## sptl-2 – Serine palmitoyltransferase 2 in Caenorhabditis elegans

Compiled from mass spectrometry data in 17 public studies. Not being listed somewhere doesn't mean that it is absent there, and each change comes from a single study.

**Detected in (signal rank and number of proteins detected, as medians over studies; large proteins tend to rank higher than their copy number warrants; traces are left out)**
intestine — rank 590 of 2100 (1 study)
L4 larva — rank 1800 of 6000 (1 study)
young adult — rank 1800 of 5200 (2 studies, 1300 to 2300)
whole animal — rank 2000 of 5500 (2 studies, 1600 to 2400)
larva — rank 1900 of 3300 (1 study)
whole organism — rank 2400 of 4700 (4 studies, 1900 to 3200)
whole body — rank 2600 of 5200 (5 studies, 1600 to 2800)

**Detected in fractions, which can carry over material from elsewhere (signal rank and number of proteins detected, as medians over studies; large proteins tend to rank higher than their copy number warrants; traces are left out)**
L4 larva, mitochondria — rank 650 of 5900 (1 study)

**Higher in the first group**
L3 larvae (exiting dauer) vs dauer larvae [whole daf-2(e1370) mutant Caenorhabditis elegans larvae]: quantified only in L3 larva (n=3)
vhl-1(ok161) mutant vs wild type [young adult Caenorhabditis elegans worms]: 1.9x (n=3)

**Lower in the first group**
adult day 12 vs adult day 2, both control RNAi [whole adult Caenorhabditis elegans worms fed E. coli HT115]: 2.9x (n=5)

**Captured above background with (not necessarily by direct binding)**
SUTU-7::TurboID pull-down in maco-1 mutant vs SEC-61.B TurboID control [streptavidin pull-downs of biotinylated proteins from whole L4/young adult Caenorhabditis elegans MP3 strain]: 2.1x (n=3)
UNC-45-miniTurbo proximity labelling vs UNC-45-FLAG negative control [streptavidin pull-downs from young adult Caenorhabditis elegans with transgenes expressed in body wall muscle]: quantified only in UNC-45 miniTurbo (n=5)
UNC-45-miniTurbo proximity labelling vs muscle cytosolic TurboID [streptavidin pull-downs from young adult Caenorhabditis elegans with transgenes expressed in body wall muscle]: quantified only in UNC-45 miniTurbo (n=5)

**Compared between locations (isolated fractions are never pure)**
gonad vs intestine [Caenorhabditis elegans]: quantified only in intestine (n=3)